## VIT_10s0003g03130, 60S ribosomal protein L18a, Vitis vinifera

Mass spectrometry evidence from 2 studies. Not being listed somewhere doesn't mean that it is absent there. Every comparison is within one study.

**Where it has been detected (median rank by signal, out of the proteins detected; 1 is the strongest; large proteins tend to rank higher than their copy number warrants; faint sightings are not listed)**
berry skin; rank 540 of 1000 (1 study)
leaf petiole (Vitis vinifera with Grapevine red blotch virus); rank 2000 of 4000 (1 study)
leaf petiole; rank 2000 of 3900 (1 study)
leaf (Vitis vinifera with Grapevine red blotch virus); rank 1600 of 2400 (1 study)